Copper chelation with BCS versus vehicle in human NALM6 leukemia cells: polar metabolites

Human NALM6 B-cell precursor leukemia cells were cultured with the copper chelator bathocuproinedisulfonic acid (BCS) or with vehicle. Limiting copper impairs cytochrome c oxidase (complex IV). This in turn hinders dihydroorotate dehydrogenase, the respiratory-chain-linked step of de novo pyrimidine synthesis. Polar metabolites were profiled by HILIC LC-MS.

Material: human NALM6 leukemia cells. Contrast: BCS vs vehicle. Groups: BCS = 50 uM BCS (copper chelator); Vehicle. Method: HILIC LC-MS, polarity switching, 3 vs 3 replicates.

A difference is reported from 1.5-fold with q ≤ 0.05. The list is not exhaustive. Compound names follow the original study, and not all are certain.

Of 81 compounds compared, 23 were higher and 23 lower in “BCS” than in “Vehicle”.

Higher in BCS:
{"compound": "Carbamoylaspartic acid", "fold": "97-fold", "q": "4e-05"}
{"compound": "Glycerol 3-phosphate", "fold": "12-fold", "q": "4e-07"}
{"compound": "Sedoheptulose 7-phosphate", "fold": "8.3-fold", "q": "7e-06"}
{"compound": "Glutathione disulfide", "fold": "5.9-fold", "q": 0.03}
{"compound": "IMP", "fold": "5.1-fold", "q": "1e-06"}
{"compound": "Lysine", "fold": "4.7-fold", "q": "7e-06"}
{"compound": "Sorbitol", "fold": "4.7-fold", "q": "1e-06"}
{"compound": "Fructose 1,6-bisphosphate", "fold": "3.2-fold", "q": "7e-06"}
{"compound": "GMP", "fold": "3-fold", "q": 0.0002}
{"compound": "Ribose 5-phosphate or Ribulose 5-phosphate", "fold": "2.5-fold", "q": "4e-05"}
{"compound": "Serine", "fold": "2.4-fold", "q": "1e-05"}
{"compound": "Glutamine", "fold": "2.3-fold", "q": "9e-05"}
{"compound": "Ornithine", "fold": "2.2-fold", "q": "9e-05"}
{"compound": "ADMA", "fold": "1.9-fold", "q": "8e-05"}
{"compound": "NADH", "fold": "1.9-fold", "q": 0.0003}
{"compound": "CAR 2:0", "fold": "1.7-fold", "q": 0.0003}
{"compound": "GDP", "fold": "1.7-fold", "q": 0.002}
{"compound": "Arginine", "fold": "1.7-fold", "q": 0.0002}
{"compound": "Methionine", "fold": "1.6-fold", "q": 0.0003}
{"compound": "Isoleucine", "fold": "1.6-fold", "q": 0.0006}
{"compound": "Nicotinamide", "fold": "1.6-fold", "q": 0.02}
{"compound": "Glutamic acid", "fold": "1.6-fold", "q": 0.006}
{"compound": "Argininosuccinic acid", "fold": "1.5-fold", "q": 0.001}

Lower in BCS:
{"metabolite": "UTP", "fold": "13-fold", "q": "4e-07"}
{"metabolite": "UDP-glucuronic acid", "fold": "9.9-fold", "q": "8e-06"}
{"metabolite": "CTP", "fold": "8.3-fold", "q": "4e-06"}
{"metabolite": "Succinyl-CoA", "fold": "6.1-fold", "q": "4e-05"}
{"metabolite": "Phosphoenolpyruvic acid", "fold": "6.1-fold", "q": "2e-06"}
{"metabolite": "UDP", "fold": "5.8-fold", "q": "2e-05"}
{"metabolite": "Carnitine", "fold": "5.4-fold", "q": "3e-05"}
{"metabolite": "N-Acetylmethionine", "fold": "4.5-fold", "q": "1e-05"}
{"metabolite": "Cystathionine", "fold": "4.5-fold", "q": "4e-05"}
{"metabolite": "UMP", "fold": "3.4-fold", "q": 0.0008}
{"metabolite": "5'-Methylthioadenosine", "fold": "3.4-fold", "q": "7e-06"}
{"metabolite": "cis-Aconitic acid", "fold": "3.1-fold", "q": "8e-05"}
{"metabolite": "Sarcosine", "fold": "2.9-fold", "q": "1e-05"}
{"metabolite": "Alanine", "fold": "2.8-fold", "q": "1e-05"}
{"metabolite": "3-Phosphoglyceric acid", "fold": "2.6-fold", "q": "2e-05"}
{"metabolite": "Aspartic acid", "fold": "2.5-fold", "q": 0.0006}
{"metabolite": "CAR 4:0", "fold": "2.2-fold", "q": 0.02}
{"metabolite": "Betaine", "fold": "2.2-fold", "q": "8e-05"}
{"metabolite": "2-Oxoglutaric acid", "fold": "2-fold", "q": 0.002}
{"metabolite": "S-Adenosylhomocysteine", "fold": "1.8-fold", "q": 0.0003}
{"metabolite": "Hypotaurine", "fold": "1.7-fold", "q": 0.0006}
{"metabolite": "N-Formylmethionine", "fold": "1.7-fold", "q": 0.003}
{"metabolite": "NAD+", "fold": "1.5-fold", "q": 0.0007}

Carbamoylaspartic acid, the intermediate upstream of dihydroorotate dehydrogenase, rises almost a hundred-fold. UTP, CTP, UDP and UDP-glucuronic acid fall six- to thirteen-fold. Higher glycerol 3-phosphate and NADH, with lower aspartic acid and succinyl-CoA, fit impaired respiration.